## Top1, DNA topoisomerase 1, Mus musculus (entries 1 to 215 of 431)

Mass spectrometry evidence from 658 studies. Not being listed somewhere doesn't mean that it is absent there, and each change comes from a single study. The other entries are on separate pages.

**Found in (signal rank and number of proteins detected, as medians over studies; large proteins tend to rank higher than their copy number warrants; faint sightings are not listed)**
* spinal cord stem cell cultures  #82 of 4900 (1 study)
* NSC-34 cells  #94 of 6300 (1 study)
* gonadal white adipocytes  #140 of 7600 (1 study)
* N9 microglia  #130 of 6300 (1 study)
* lymph node T cells  #140 of 7000 (1 study)
* colon epithelium (Mus musculus with Citrobacter rodentium)  #150 of 6300 (1 study)
* MH22a cells  #190 of 6300 (1 study)
* KP-1 cells  #150 of 3600 (1 study)
* LLC cells  #190 of 5500 (1 study)
* E0771 cells  #220 of 6000 (1 study)
* B16-F10 cells  #270 of 7400 (1 study)
* bone marrow pro/pre-B cells  #210 of 4200 (1 study)
* mast cells  #270 of 6600 (1 study)
* head  #260 of 5800 (1 study)
* B16 cells  #250 of 5600 (1 study)
* anterior presomitic mesoderm  #310 of 7500 (1 study)
* MEF cells  #270 of 5100 (1 study)
* ML-1 cells  #320 of 7000 (1 study)
* blood basophils  #240 of 3700 (1 study)
* hepatoma cells  #370 of 8600 (1 study)
* embryo head  #340 of 7400 (1 study)
* Th17 cells  #270 of 4600 (2 studies, 92 to 450)
* Hoxb8-FL cells  #210 of 2600 (1 study)
* somites  #370 of 7500 (1 study)
* cortical neurons (Mus musculus with West Nile virus)  #300 of 4800 (1 study)
* BMA3.1A7 cells  #320 of 5500 (1 study)
* spinal cord neural stem cells  #320 of 5400 (1 study)
* forebrain excitatory neurons  #300 of 4700 (1 study)
* posterior presomitic mesoderm  #380 of 7400 (1 study)
* blood progenitor cells  #430 of 8300 (1 study)
* spleen B cells  #370 of 5900 (2 studies, 350 to 390)
* lineage-negative bone marrow cells  #310 of 4000 (1 study)
* J774A.1 cells  #390 of 5900 (1 study)
* alveolar type 2 cells  #310 of 3700 (1 study)
* Th2 cells  #440 of 7200 (2 studies, 390 to 480)
* T cells  #370 of 5100 (4 studies, 150 to 580)
* cortical astrocytes  #420 of 6500 (1 study)
* liver sinusoidal endothelial cells  #430 of 6500 (1 study)
* inhibitory forebrain neurons  #330 of 3800 (1 study)
* Neuro-2a cells  #400 of 5200 (4 studies, 360 to 1100)
* B cells  #440 of 6000 (3 studies, 240 to 570)
* fibroblasts  #460 of 6400 (2 studies, 440 to 480)
* glomerular endothelial cells  #370 of 4000 (1 study)
* bone marrow inflammatory monocytes  #480 of 6700 (1 study)
* neural retina  #470 of 6200 (2 studies, 420 to 530)
* Ba/F3 cells  #430 of 4900 (3 studies, 300 to 640)
* preMegE bone marrow progenitors  #410 of 4200 (1 study)
* leukemia stem cells  #500 of 6100 (2 studies, 320 to 670)
* muscle stem cells  #500 of 5900 (2 studies, 460 to 530)
* activated B cells  #580 of 7800 (2 studies, 500 to 650)
* pancreatic cancer organoids  #470 of 5100 (1 study)
* MutuDC cells  #550 of 6400 (1 study)
* KPK cells  #410 of 3700 (1 study)
* CD8+ T cells  #550 of 6500 (14 studies, middle half 430 to 700)
* cortical neurons  #480 of 4900 (9 studies, middle half 280 to 1200)
* immortalized macrophages  #490 of 4900 (1 study)
* T-cell blasts  #470 of 4100 (1 study)
* thymus  #650 of 7900 (2 studies, 590 to 700)
* bone marrow neutrophils  #460 of 4000 (3 studies, 400 to 810)
* lung adenocarcinoma cells  #550 of 5500 (1 study)
* spermatogonia  #580 of 5900 (2 studies, 300 to 870)
* bone marrow monocytes  #480 of 4100 (1 study)
* mesangial cells  #460 of 3500 (1 study)
* intestinal crypts  #480 of 3800 (2 studies, 420 to 530)
* naive CD8+ T cells  #540 of 4700 (2 studies, 410 to 670)
* BV-2 cells  #610 of 6000 (5 studies, 300 to 1200)
* primary myoblasts  #570 of 5000 (2 studies, 220 to 920)
* CLU177 cells  #520 of 4100 (1 study)
* activated CD4+ T cells  #560 of 4600 (2 studies, 390 to 730)
* small intestine epithelium  #540 of 4200 (2 studies, 460 to 610)
* intestinal organoids  #560 of 4600 (3 studies, 320 to 750)
* Y1 cells  #480 of 3400 (1 study)
* gastruloids  #590 of 5000 (1 study)
* forebrain  #730 of 7600 (1 study)
* kidney abscess (Mus musculus with Staphylococcus aureus)  #390 of 2100 (1 study)
* lung neutrophils  #530 of 4000 (2 studies, 440 to 630)
* cortical projection neurons  #320 of 1400 (1 study)
* spermatocytes  #710 of 7000 (1 study)
* preCFU-E bone marrow progenitors  #570 of 4400 (1 study)
* neural progenitor cells  #410 of 2400 (3 studies, 370 to 1100)
* cortical cultures  #440 of 2700 (2 studies, 220 to 670)
* cytotoxic T cells  #700 of 6600 (5 studies, 570 to 720)
* C2C12 cells  #670 of 6100 (2 studies, 460 to 880)
* pluripotent stem cells  #730 of 7000 (1 study)
* AML cells  #670 of 5600 (1 study)
* LM3 cells  #690 of 5800 (1 study)
* marginal zone B cells  #630 of 4900 (1 study)
* splenic marginal zone B cells  #640 of 4900 (1 study)
* lung tumor-derived cells  #390 of 1800 (1 study)
* muscle satellite cells  #480 of 2700 (1 study)
* NIH-3T3 cells  #640 of 4900 (7 studies, 260 to 810)
* cancer-associated fibroblasts  #690 of 5500 (1 study)
* CD4+ T cells  #720 of 6100 (9 studies, middle half 510 to 890)
* naive CD4+ T cells  #560 of 3500 (4 studies, 480 to 1000)
* abscess interface (Mus musculus with Staphylococcus aureus)  #450 of 2200 (1 study)
* IMG microglial cells  #840 of 7700 (2 studies, 710 to 980)
* hematopoietic stem cells  #690 of 5100 (2 studies, 660 to 710)
* lung fibroblasts  #820 of 7100 (1 study)
* dendritic cells  #230 of 560 (1 study)
* blastocyst  #630 of 4200 (5 studies, 470 to 2700)
* gastric epithelial cells  #650 of 4400 (1 study)
* embryonic stem cells  #700 of 5000 (25 studies, middle half 530 to 1000)
* cortical cultures (Mus musculus with Human alphaherpesvirus 1)  #630 of 4100 (1 study)
* neural stem cells  #590 of 3600 (4 studies, 460 to 760)
* lung tumor  #750 of 5500 (1 study)
* spleen  #880 of 7500 (9 studies, middle half 620 to 1300)
* colon epithelial cells  #700 of 4700 (5 studies, 370 to 2600)
* cardiac outflow tract  #820 of 6200 (1 study)
* pelvis  #820 of 6100 (1 study)
* glomeruli  #1000 of 9700 (1 study)
* kidney glomerulus  #980 of 8800 (1 study)
* fetal liver HSPCs  #650 of 3800 (1 study)
* peritoneal mast cells  #720 of 4700 (1 study)
* Hoxb8 progenitor cells  #730 of 4800 (1 study)
* forearm bone  #850 of 6400 (1 study)
* macrophages  #830 of 5500 (2 studies, 650 to 1000)
* lung endothelial cells  #340 of 900 (1 study)
* femur  #900 of 6200 (1 study)
* 8-cell embryo  #720 of 3900 (2 studies, 660 to 770)
* CGR8 cells  #900 of 6000 (1 study)
* RAW264.7 cells  #820 of 4900 (5 studies, 780 to 1100)
* glomerulus  #850 of 5100 (4 studies, 390 to 990)
* peritoneal exudate cells  #820 of 4700 (1 study)
* AML12 cells  #760 of 4100 (3 studies, 760 to 850)
* preosteoclasts  #900 of 5600 (1 study)
* embryonic fibroblasts  #840 of 4800 (26 studies, middle half 630 to 1200)
* pre-B cells  #660 of 3000 (2 studies, 290 to 1000)
* tail tendon  #580 of 2300 (1 study)
* ovary  #1000 of 6900 (2 studies, 940 to 1100)
* natural killer cells  #830 of 4600 (2 studies, 470 to 1200)
* hematopoietic progenitor cells  #1000 of 6600 (1 study)
* bEnd.3 cells  #900 of 5300 (2 studies, 750 to 1100)
* small intestine  #890 of 5200 (3 studies, 470 to 930)
* diaphragm  #990 of 6100 (1 study)
* cortical thymic epithelial cells  #680 of 2900 (1 study)
* back skin  #760 of 3600 (1 study)
* podocytes  #940 of 5500 (2 studies, 530 to 1300)
* LSK hematopoietic stem and progenitor cells  #500 of 1500 (1 study)
* induced regulatory T cells  #780 of 3800 (1 study)
* jejunum  #940 of 5400 (3 studies, 870 to 1700)
* ileum  #790 of 3800 (2 studies, 700 to 880)
* round spermatids  #1000 of 6100 (2 studies, 660 to 1400)
* colon (Mus musculus with Citrobacter rodentium)  #900 of 4700 (1 study)
* spinal cord macrophages  #1200 of 8400 (1 study)
* neocortex  #940 of 5100 (1 study)
* osteoclasts  #770 of 3400 (1 study)
* mIMCD-3 cells  #930 of 5100 (2 studies, 300 to 1600)
* EpH4 cells  #560 of 1800 (1 study)
* blood myeloid cells  #1000 of 6000 (1 study)
* splenic red pulp macrophages  #1100 of 6400 (1 study)
* RIL-175 cells  #590 of 1900 (1 study)
* bone marrow stromal cells  #380 of 800 (1 study)
* splenic CD4+ T cells  #560 of 1700 (1 study)
* Pfa1 cells  #880 of 4100 (1 study)
* intestinal epithelial cells  #1200 of 7300 (1 study)
* liver endothelial cells  #880 of 4100 (1 study)
* retina  #770 of 3100 (15 studies, middle half 560 to 950)
* liver-recruited macrophages  #970 of 4600 (1 study)
* Pfa1 embryonic fibroblasts  #620 of 1900 (1 study)
* soleus muscle  #1000 of 4900 (2 studies, 260 to 1700)
* proximal colon  #1100 of 5900 (1 study)
* synovial fluid  #640 of 2000 (1 study)
* neuroblastoma tumor  #1300 of 8200 (2 studies, 440 to 2200)
* primary neurons  #1400 of 9200 (1 study)
* CT26 cells  #680 of 2100 (1 study)
* distal colon  #1100 of 6000 (1 study)
* immortalized bone marrow-derived macrophages  #990 of 4400 (5 studies, 580 to 2400)
* tenocytes  #1200 of 6200 (1 study)
* microglia  #1100 of 5600 (10 studies, middle half 880 to 1500)
* bone marrow  #1000 of 4400 (4 studies, 890 to 2800)
* calvaria  #1000 of 4600 (1 study)
* bone marrow-derived macrophages  #1100 of 5600 (10 studies, middle half 830 to 1200)
* Hepa 1-6 cells  #1200 of 6100 (2 studies, 880 to 1500)
* peritoneal macrophages  #1200 of 6800 (1 study)
* γδT17 cells  #1200 of 6100 (1 study)
* embryonic cerebral cortex  #1200 of 6200 (2 studies, 1100 to 1300)
* forepaw  #920 of 3500 (1 study)
* retinal progenitor cells  #1100 of 4700 (1 study)
* heart endothelial cells  #460 of 820 (1 study)
* alveolar macrophages  #1000 of 4000 (1 study)
* small cell lung cancer cells  #1200 of 5700 (1 study)
* MIN6 cells  #1200 of 5600 (2 studies, 780 to 1600)
* adipose tissue  #1300 of 6500 (1 study)
* 4-cell embryo  #980 of 3600 (2 studies, 840 to 1100)
* Paneth cells  #1100 of 4600 (1 study)
* lung  #1200 of 5800 (15 studies, middle half 850 to 1700)
* kidney cortex  #690 of 1800 (1 study)
* pancreatic epithelial cells  #1200 of 5400 (1 study)
* skeletal muscle endothelial cells  #470 of 810 (1 study)
* hepatocytes  #1200 of 5300 (4 studies, 520 to 1300)
* bone marrow-derived dendritic cells  #900 of 2900 (2 studies, 600 to 1200)
* cerebellum  #1100 of 4500 (10 studies, middle half 910 to 1700)
* cecum  #1100 of 4200 (1 study)
* paw skin  #1400 of 6900 (2 studies, 1200 to 1600)
* pancreatic islets  #1300 of 5900 (5 studies, 1000 to 1700)
* dorsal root ganglion macrophages  #730 of 1900 (1 study)
* Paneth cells (Mus musculus with Salmonella enterica)  #1200 of 4600 (1 study)
* cultured microglia  #1500 of 7000 (1 study)
* rod photoreceptors  #580 of 1100 (1 study)
* large intestine  #1500 of 7300 (1 study)
* brain endothelial cells  #1100 of 3700 (6 studies, 490 to 2000)
* dentate gyrus granule cell layer  #1100 of 3700 (1 study)
* cortical GFP-negative cells  #1200 of 3900 (2 studies, 1100 to 1200)
* astrocytes  #1600 of 6800 (2 studies, 1100 to 2000)
* bone marrow-derived dendritic cells (Mus musculus with Murine coronavirus)  #960 of 2600 (1 study)
* C2C12 myotubes  #1400 of 5400 (2 studies, 1100 to 1700)
* colon  #1200 of 3900 (9 studies, middle half 1200 to 1400)
* mammary tumor cells  #1000 of 2800 (2 studies, 430 to 1600)
* cardiomyocytes  #1500 of 5800 (2 studies, 1400 to 1500)
* cecal submucosal edema  #900 of 2100 (1 study)
* colon crypt stem cells  #800 of 1600 (1 study)
* morula  #810 of 1600 (3 studies, 610 to 860)
* submandibular gland  #1300 of 3900 (1 study)
* Hoxb8-derived neutrophils  #1300 of 3900 (1 study)
* thoracic aorta  #1900 of 7900 (1 study)